**Proteome of wild-type Dickeya solani cells in minimal medium at 30 °C (1 to 316 of 632)**

Dickeya solani is a soft-rot bacterium that causes blackleg in potato. Wild-type cells of strain IPO 2222 were grown at 30 °C in M63Y, a minimal medium with glycerol as the carbon source, harvested in early stationary phase, and lysed whole for label-free SWATH proteomics. They serve as the reference for a study of Lon, an ATP-dependent protease that degrades misfolded and regulatory proteins and contributes to stress tolerance and virulence in many bacteria.

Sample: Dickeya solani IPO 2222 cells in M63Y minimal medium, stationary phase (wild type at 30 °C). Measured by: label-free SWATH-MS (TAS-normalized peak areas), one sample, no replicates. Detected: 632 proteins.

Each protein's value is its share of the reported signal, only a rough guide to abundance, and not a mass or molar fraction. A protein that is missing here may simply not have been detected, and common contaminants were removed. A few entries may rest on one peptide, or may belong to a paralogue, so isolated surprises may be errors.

Outer membrane protein F (D083_0784): 39000 ppm; Flagellin (D083_0876): 33000 ppm; DNA-binding protein HU-alpha (D083_2826): 32000 ppm; Outer membrane protein A (D083_1246): 22000 ppm; 60 kDa chaperonin (groL): 18000 ppm; Pyruvate formate-lyase (D083_0067): 17000 ppm; Glyceraldehyde-3-phosphate dehydrogenase (D083_0204): 14000 ppm; Glycerol kinase (glpK): 13000 ppm.
DNA-binding protein HU-beta (D083_3719): 12000 ppm; Enolase (eno): 11000 ppm; Elongation factor Tu (tuf): 9600 ppm; Uncharacterized protein (D083_0278): 9500 ppm; 10 kDa chaperonin (groS): 9200 ppm; Glycerophosphoryl diester phosphodiesterase, periplasmic (D083_2205): 9100 ppm; ATP synthase subunit alpha (atpA): 8800 ppm; Cold shock protein CspE (D083_3819): 8300 ppm.
50S ribosomal protein L9 (rplI): 8100 ppm; Elongation factor G (fusA): 8100 ppm; Autonomous glycyl radical cofactor (grcA): 7500 ppm; Pyruvate dehydrogenase E1 component (D083_1768): 7500 ppm; ATP synthase subunit beta (atpD): 7300 ppm; 30S ribosomal protein S1 (D083_0074): 7200 ppm; Ketol-acid reductoisomerase (NADP(+)) (ilvC): 7100 ppm; Glutamine ABC transporter, periplasmic glutamine-binding protein (D083_4442): 7100 ppm.
50S ribosomal protein L10 (rplJ): 6900 ppm; 50S ribosomal protein L17 (rplQ): 6800 ppm; Cold shock protein CspC (D083_0446): 6800 ppm; 50S ribosomal protein L7/L12 (rplL): 6600 ppm; 2,3-bisphosphoglycerate-dependent phosphoglycerate mutase (gpmA): 6200 ppm; Elongation factor Ts (tsf): 6200 ppm; 30S ribosomal protein S4 (rpsD): 6200 ppm; 50S ribosomal protein L4 (rplD): 5800 ppm.
Methionine synthase II (Cobalamin-independent) (D083_3676): 5700 ppm; Glycerol-3-phosphate dehydrogenase (D083_2179): 5500 ppm; Outer membrane protein W (D083_0241): 5400 ppm; 5-methyltetrahydropteroyltriglutamate--homocysteine methyltransferase (metE): 5300 ppm; Malate dehydrogenase (D083_3209): 5300 ppm; 50S ribosomal protein L5 (rplE): 5200 ppm; Alkyl hydroperoxide reductase subunit C-like protein (D083_3679): 5200 ppm; Ferric iron ABC transporter, iron-binding protein (D083_4401): 5200 ppm.
PTS system, mannose-specific IIA component / PTS system, mannose-specific IIB component (D083_0440): 5100 ppm; Isocitrate dehydrogenase (D083_0485): 5100 ppm; DNA-binding protein H-NS (D083_0221): 5000 ppm; 30S ribosomal protein S8 (rpsH): 4800 ppm; 30S ribosomal protein S5 (rpsE): 4600 ppm; 30S ribosomal protein S3 (rpsC): 4600 ppm; Transaldolase (tal): 4300 ppm; 50S ribosomal protein L6 (rplF): 4300 ppm.
50S ribosomal protein L30 (rpmD): 4000 ppm; Outer membrane protein F (D083_0785): 4000 ppm; Lipoprotein (D083_1555): 4000 ppm; N-acetylneuraminic acid outer membrane channel protein NanC (D083_0242): 4000 ppm; Acyl carrier protein (acpP): 3800 ppm; 50S ribosomal protein L2 (rplB): 3800 ppm; 50S ribosomal protein L11 (rplK): 3700 ppm; 50S ribosomal protein L1 (rplA): 3600 ppm.
Attachment invasion locus protein (D083_4446): 3600 ppm; 50S ribosomal protein L24 (rplX): 3500 ppm; 30S ribosomal protein S9 (rpsI): 3500 ppm; PTS system, glucose-specific IIA component (D083_3447): 3500 ppm; 50S ribosomal protein L16 (rplP): 3500 ppm; 30S ribosomal protein S2 (rpsB): 3400 ppm; LSU ribosomal protein L28p (D083_2732): 3400 ppm; Glutamine synthetase (D083_2470): 3400 ppm.
Ferrous iron transport periplasmic protein EfeO, contains peptidase-M75 domain (D083_4034): 3300 ppm; Putrescine-binding periplasmic protein (D083_0026): 3300 ppm; Peptidoglycan-associated protein (pal): 3200 ppm; Trigger factor (tig): 3200 ppm; Oxidoreductase (D083_1248): 3100 ppm; Alcohol dehydrogenase (D083_0577): 3100 ppm; Triosephosphate isomerase (tpiA): 3100 ppm; 3-oxoacyl-acyl-carrier-protein synthase, KASI (D083_1061): 3100 ppm.
50S ribosomal protein L15 (rplO): 3100 ppm; Phosphate acetyltransferase (D083_1037): 3000 ppm; DNA-directed RNA polymerase subunit beta' (rpoC): 3000 ppm; Peptidyl-prolyl cis-trans isomerase (D083_2098): 3000 ppm; 30S ribosomal protein S16 (rpsP): 3000 ppm; Cysteine synthase (D083_3450): 3000 ppm; 50S ribosomal protein L3 (rplC): 3000 ppm; Phosphoglycerate kinase (pgk): 3000 ppm.
ATP synthase subunit b (atpF): 2900 ppm; Dihydrolipoyl dehydrogenase (D083_1766): 2900 ppm; Chaperone protein DnaK (dnaK): 2900 ppm; Adenylate kinase (adk): 2900 ppm; Protein YdjA (D083_0210): 2800 ppm; Chaperone protein ClpB (clpB): 2800 ppm; 50S ribosomal protein L25 (rplY): 2800 ppm; S-adenosylmethionine synthase (metK): 2800 ppm.
Thiol peroxidase (tpx): 2800 ppm; Pyruvate kinase (D083_0170): 2700 ppm; 30S ribosomal protein S10 (rpsJ): 2700 ppm; Solute-binding periplasmic protein of iron/siderophore ABC transporter (D083_1321): 2700 ppm; Oligopeptide ABC transporter, periplasmic oligopeptide-binding protein OppA (D083_0226): 2700 ppm; VirK protein (D083_3925): 2600 ppm; High-affinity leucine-specific transport system, periplasmic binding protein LivK (D083_2351): 2600 ppm; Enoyl-[acyl-carrier-protein] reductase (D083_0704): 2600 ppm.
Ribose ABC transport system, periplasmic ribose-binding protein RbsB (D083_2486): 2600 ppm; 50S ribosomal protein L13 (rplM): 2500 ppm; DNA-directed RNA polymerase subunit alpha (rpoA): 2500 ppm; 50S ribosomal protein L14 (rplN): 2500 ppm; Ferrichrome-iron receptor (D083_1103): 2500 ppm; Acetyltransferase component of pyruvate dehydrogenase complex (D083_1767): 2500 ppm; Transketolase (D083_1899): 2500 ppm; Fructose-bisphosphate aldolase class II (D083_1896): 2400 ppm.
Aconitate hydratase B (D083_1759): 2400 ppm; Bona fide RidA/YjgF/TdcF/RutC subgroup (D083_2962): 2400 ppm; 6-phosphogluconate dehydrogenase, decarboxylating (D083_3959): 2400 ppm; 50S ribosomal protein L22 (rplV): 2300 ppm; Achromobactin biosynthesis protein AcsF (D083_4195): 2200 ppm; Phosphoenolpyruvate synthase (D083_0761): 2200 ppm; Argininosuccinate synthase (argG): 2200 ppm; Aminotransferase (D083_0788): 2100 ppm.
30S ribosomal protein S7 (rpsG): 2100 ppm; Adenylosuccinate synthetase (purA): 2100 ppm; Preprotein translocase subunit YajC (D083_3683): 2100 ppm; Integration host factor subunit alpha (ihfA): 2100 ppm; Polyribonucleotide nucleotidyltransferase (pnp): 2000 ppm; 50S ribosomal protein L23 (rplW): 1900 ppm; Inorganic pyrophosphatase (ppa): 1900 ppm; Succinate--CoA ligase (sucD): 1900 ppm.
Ribosome-recycling factor (frr): 1900 ppm; 50S ribosomal protein L20 (rplT): 1900 ppm; 4-hydroxy-tetrahydrodipicolinate synthase (dapA): 1900 ppm; 30S ribosomal protein S6 (rpsF): 1900 ppm; Aldehyde-alcohol dehydrogenase (D083_0223): 1900 ppm; Nucleoside diphosphate kinase (ndk): 1800 ppm; Phosphoribosylaminoimidazole-succinocarboxamide synthase (purC): 1800 ppm; DNA-directed RNA polymerase subunit beta (rpoB): 1800 ppm.
Ribose-phosphate pyrophosphokinase (prs): 1800 ppm; Harpin hrpN (Harpin-Ech) (D083_0504): 1800 ppm; PTS system, mannose-specific IID component (D083_0442): 1700 ppm; 30S ribosomal protein S13 (rpsM): 1700 ppm; Superoxide dismutase (D083_2640): 1700 ppm; Citrate synthase (D083_3877): 1600 ppm; Phosphoenolpyruvate carboxykinase (ATP) (pckA): 1600 ppm; Chaperone protein HtpG (htpG): 1600 ppm.
D-3-phosphoglycerate dehydrogenase (D083_1888): 1600 ppm; Succinate--CoA ligase (sucC): 1600 ppm; Periplasmic solute binding protein (D083_1745): 1600 ppm; NH(3)-dependent NAD(+) synthetase (nadE): 1600 ppm; GDP-mannose 4,6-dehydratase (gmd): 1600 ppm; Phosphoserine aminotransferase (serC): 1500 ppm; 50S ribosomal protein L29 (rpmC): 1500 ppm; Major outer membrane lipoprotein (D083_0747): 1500 ppm.
Rod shape-determining protein MreB (D083_2860): 1500 ppm; Uncharacterized protein (D083_4436): 1500 ppm; Arginine ABC transporter, periplasmic arginine-binding protein ArtJ (D083_2232): 1500 ppm; ABC transporter, ATP-binding protein (D083_1884): 1500 ppm; Lon protease (lon): 1500 ppm; 30S ribosomal protein S21 (rpsU): 1400 ppm; Uncharacterized protein (D083_2614): 1400 ppm; Cytochrome d ubiquinol oxidase subunit I (D083_3888): 1400 ppm.
Cyclic AMP receptor protein (D083_2115): 1400 ppm; Putative 4-deoxy-L-threo-5-hexosulose-uronate ketol-isomerase (D083_0865): 1400 ppm; Transcription termination factor Rho (rho): 1400 ppm; Outer membrane receptor protein, involved in siderophore uptake (D083_4197): 1400 ppm; Serine hydroxymethyltransferase (glyA): 1400 ppm; Acetate kinase (ackA): 1400 ppm; 3-oxoacyl-acyl-carrier protein reductase (D083_0829): 1400 ppm; Uracil phosphoribosyltransferase (upp): 1400 ppm.
30S ribosomal protein S11 (rpsK): 1300 ppm; Type I secretion outer membrane protein, TolC (D083_2922): 1300 ppm; Glutamate Aspartate periplasmic binding protein GltI (D083_3840): 1300 ppm; 2,3,4,5-tetrahydropyridine-2,6-dicarboxylate N-succinyltransferase (dapD): 1300 ppm; Thioredoxin/glutathione peroxidase BtuE (btuE): 1300 ppm; Transcription termination/antitermination protein NusA (nusA): 1300 ppm; Tol-Pal system protein TolB (tolB): 1300 ppm; Regulator of ribonuclease activity A (rraA): 1300 ppm.
Dihydrolipoyllysine-residue succinyltransferase component of 2-oxoglutarate dehydrogenase complex (D083_3884): 1200 ppm; Quinone oxidoreductase (D083_1692): 1200 ppm; Pyruvate kinase (D083_0746): 1200 ppm; SSU ribosomal protein S20p (D083_1857): 1200 ppm; S-ribosylhomocysteine lyase (luxS): 1200 ppm; 5-methyltetrahydropteroyltriglutamate--homocysteine methyltransferase (D083_0568): 1200 ppm; YcfF/hinT protein: a purine nucleoside phosphoramidase (D083_0819): 1200 ppm; Phage shock protein A (D083_0695): 1200 ppm.
Outer membrane chaperone Skp (OmpH) Outer membrane protein H (D083_3607): 1200 ppm; Periplasmic serine endoprotease DegP-like (D083_2896): 1200 ppm; Galactose/methyl galactoside ABC transport system, D-galactose-binding periplasmic protein MglB (D083_3797): 1100 ppm; 2-oxoglutarate dehydrogenase E1 component (D083_3883): 1100 ppm; Phosphotransferase system, phosphocarrier protein HPr (D083_3449): 1100 ppm; 30S ribosomal protein S19 (rpsS): 1100 ppm; Molybdenum ABC transporter, periplasmic molybdenum-binding protein ModA (D083_3917): 1100 ppm; ATP synthase gamma chain (atpG): 1100 ppm.
50S ribosomal protein L19 (rplS): 1100 ppm; Glycerol-3-phosphate dehydrogenase (D083_2203): 1100 ppm; Threonine synthase (D083_1869): 1100 ppm; Bifunctional aspartokinase/homoserine dehydrogenase (D083_1871): 1100 ppm; Fumarate reductase flavoprotein subunit (D083_2013): 1100 ppm; ATP-dependent 6-phosphofructokinase (pfkA): 1100 ppm; Peptidyl-prolyl cis-trans isomerase (D083_1628): 1100 ppm; Methyl-accepting chemotaxis protein III (Ribose and galactose chemoreceptor protein) (D083_0925): 1100 ppm.
Uncharacterized protein YeaG (D083_0200): 1100 ppm; Peptidyl-prolyl cis-trans isomerase (D083_2105): 1100 ppm; Biotin carboxyl carrier protein of acetyl-CoA carboxylase (D083_2853): 1100 ppm; Mannose-6-phosphate isomerase (D083_0282): 1100 ppm; UPF0325 protein D083_3591 (D083_3591): 1100 ppm; Cell division topological specificity factor (minE): 1100 ppm; Oligopeptidase A (D083_2572): 1000 ppm; ATP-dependent zinc metalloprotease FtsH (ftsH): 1000 ppm.
Cystathionine gamma-synthase (D083_2290): 1000 ppm; Aldehyde dehydrogenase (D083_2642): 1000 ppm; Non-specific DNA-binding protein Dps / Iron-binding ferritin-like antioxidant protein / Ferroxidase (D083_3983): 1000 ppm; Carbamoyl-phosphate synthase large chain (carB): 1000 ppm; Positive regulator of CheA protein activity (CheW) (D083_0918): 1000 ppm; Protein translocase subunit SecD (secD): 1000 ppm; Amino acid ABC transporter, periplasmic amino acid-binding protein (D083_2837): 1000 ppm; Sugar-binding protein (D083_0459): 1000 ppm.
Bifunctional protein HldE (hldE): 980 ppm; ATP-dependent Clp protease ATP-binding subunit ClpA (D083_0046): 980 ppm; Phosphoenolpyruvate-protein phosphotransferase (D083_3448): 980 ppm; Periplasmic substrate-binding transport protein (D083_1324): 960 ppm; Universal stress protein (D083_2422): 960 ppm; Two-component system response regulator OmpR (D083_2156): 960 ppm; Aspartate-semialdehyde dehydrogenase (asd): 950 ppm; Aspartate ammonia-lyase (D083_3154): 950 ppm.
6,7-dimethyl-8-ribityllumazine synthase (ribH): 950 ppm; Aspartate--tRNA ligase (aspS): 950 ppm; Sugar ABC transporter (D083_3924): 950 ppm; Uncharacterized protein (D083_0327): 940 ppm; Phosphoglucomutase (D083_3861): 940 ppm; UTP--glucose-1-phosphate uridylyltransferase (D083_3957): 930 ppm; ATP-dependent Clp protease proteolytic subunit (clpP): 930 ppm; Site-determining protein (D083_0425): 930 ppm.
RNA-binding protein Hfq (hfq): 910 ppm; Alkyl hydroperoxide reductase protein C (D083_3103): 910 ppm; Peptidylprolyl isomerase (D083_3720): 910 ppm; ATP synthase subunit delta (atpH): 910 ppm; DNA-directed RNA polymerase subunit omega (rpoZ): 910 ppm; Aerobic respiration control protein arcA (D083_1876): 910 ppm; Succinate dehydrogenase iron-sulfur subunit (D083_2014): 900 ppm; Putative oxidoreductase YqhD (D083_2935): 890 ppm.
Acetylglutamate kinase (argB): 880 ppm; NADPH:quinone oxidoreductase 2 (D083_0321): 880 ppm; NADP-dependent malic enzyme (D083_3421): 880 ppm; Acetolactate synthase (D083_1805): 860 ppm; Succinate dehydrogenase flavoprotein subunit (D083_3880): 850 ppm; Tryptophan--tRNA ligase (trpS): 850 ppm; Anaerobic glycerol-3-phosphate dehydrogenase subunit B (glpB): 850 ppm; L-asparaginase (D083_3664): 850 ppm.
Ribonuclease R (rnr): 840 ppm; 50S ribosomal protein L27 (rpmA): 840 ppm; Succinate dehydrogenase iron-sulfur subunit (D083_3881): 820 ppm; Various polyols ABC transporter, permease component 2 (D083_0394): 820 ppm; 3-isopropylmalate dehydratase large subunit (leuC): 820 ppm; Adenylosuccinate lyase (D083_0490): 810 ppm; 21 kDa hemolysin (D083_2912): 810 ppm; Anaerobic glycerol-3-phosphate dehydrogenase subunit C (D083_2201): 810 ppm.
Thioredoxin (D083_2253): 810 ppm; Phospho-2-dehydro-3-deoxyheptonate aldolase (D083_1428): 800 ppm; Sulfate and thiosulfate binding protein CysP (D083_1376): 790 ppm; Uncharacterized protein (D083_0258): 790 ppm; Glutamate-1-semialdehyde aminotransferase (D083_4044): 780 ppm; ATP-dependent protease ATPase subunit HslU (hslU): 770 ppm; Biotin carboxylase of acetyl-CoA carboxylase (D083_2852): 770 ppm; Translation initiation factor IF-2 (infB): 750 ppm.
Putative glucose-6-phosphate 1-epimerase (D083_0203): 740 ppm; 2-hydroxy-3-oxopropionate reductase (garR): 730 ppm; Cobalt/zinc/cadmium efflux RND transporter, membrane fusion protein, CzcB family (D083_3905): 730 ppm; Glutamate synthase NADPH small chain (D083_2905): 730 ppm; Protein phosphatase CheZ (D083_0911): 720 ppm; Histidine ABC transporter, histidine-binding periplasmic protein HisJ (D083_1047): 720 ppm; Acetolactate synthase small subunit (D083_1804): 710 ppm; Enterobactin synthetase component F, serine activating enzyme (D083_1100): 700 ppm.
Inosine-5'-monophosphate dehydrogenase (guaB): 700 ppm; Putative NADPH:quinone oxidoreductase (D083_0967): 700 ppm; Fructose-1,6-bisphosphatase class 1 (fbp): 700 ppm; Uridylate kinase (pyrH): 690 ppm; Thioredoxin reductase (D083_0051): 690 ppm; Transcriptional regulator KdgR, KDG operon repressor (D083_0479): 680 ppm; LysR family transcriptional regulator lrhA (D083_1024): 680 ppm; UTP--glucose-1-phosphate uridylyltransferase (D083_0220): 680 ppm.
Elongation factor P (efp): 680 ppm; UDP-glucose 6-dehydrogenase (D083_3956): 680 ppm; DNA gyrase subunit A (gyrA): 680 ppm; Thiol peroxidase, Bcp-type (D083_3806): 680 ppm; Serine--tRNA ligase (serS): 670 ppm; Formate dehydrogenase H selenocysteine-containing (D083_4127): 670 ppm; Xanthine phosphoribosyltransferase (gpt): 670 ppm; Ribonuclease E (rne): 670 ppm.
3-hydroxypropionate dehydrogenase (D083_0291): 660 ppm; Chaperone SurA (surA): 660 ppm; Glucose-6-phosphate isomerase (pgi): 660 ppm; ATP-dependent Clp protease ATP-binding subunit ClpX (clpX): 650 ppm; Alanine--tRNA ligase (alaS): 650 ppm; NADH-quinone oxidoreductase (D083_1018): 650 ppm; Signal transduction histidine kinase CheA (D083_0919): 640 ppm; Cell division protein FtsZ (ftsZ): 640 ppm.
Purine nucleoside phosphorylase DeoD-type (deoD): 640 ppm; NADH-quinone oxidoreductase subunit C/D (nuoC): 640 ppm; Formate efflux transporter (D083_0068): 640 ppm; Dipeptide-binding ABC transporter, periplasmic substrate-binding component (D083_2397): 630 ppm; Translation initiation factor 3 (D083_0475): 630 ppm; Uncharacterized protein (D083_4071): 630 ppm; ADP-L-glycero-D-manno-heptose-6-epimerase (hldD): 620 ppm; Chemotaxis regulator-transmits chemoreceptor signals to flagelllar motor components CheY (D083_0912): 620 ppm.
Phosphoribosylformylglycinamidine synthase (purL): 610 ppm; Aspartokinase (D083_2024): 610 ppm; Putative lipoprotein YajG (D083_3713): 610 ppm; Uncharacterized protein (D083_0341): 610 ppm; Methylenetetrahydrofolate reductase (D083_2288): 600 ppm; Phospho-2-dehydro-3-deoxyheptonate aldolase (D083_3902): 600 ppm; Acetyl-coenzyme A carboxylase carboxyl transferase subunit alpha (accA): 590 ppm; Valine--tRNA ligase (valS): 590 ppm.
RND efflux system, membrane fusion protein CmeA (D083_3737): 590 ppm; Universal stress protein E (D083_0348): 590 ppm; NADH-quinone oxidoreductase subunit F (D083_1019): 590 ppm; Methylglyoxal synthase (mgsA): 590 ppm; Glutathione synthetase (gshB): 580 ppm; Glutamine--fructose-6-phosphate aminotransferase [isomerizing] (glmS): 580 ppm; Outer membrane protein assembly factor BamC (bamC): 580 ppm; Proton/glutamate symport protein Sodium/glutamate symport protein (D083_4123): 570 ppm.
Phosphate-binding protein PstS (D083_2532): 570 ppm; Ornithine carbamoyltransferase (D083_2969): 570 ppm; 3-oxoacyl-[acyl-carrier-protein] synthase 3 (fabH): 570 ppm; Putative tRNA/rRNA methyltransferase yfiF (D083_1543): 560 ppm.

Outer membrane porins OmpF and OmpA, flagellin, the nucleoid proteins HU-alpha and HU-beta, and the GroEL chaperonin lead the list, alongside glycolytic enzymes and ribosomal proteins. Glycerol kinase ranks high, which fits growth on glycerol. The cells came from cultures pooled before lysis, so the replicates are repeated measurements of one pooled sample.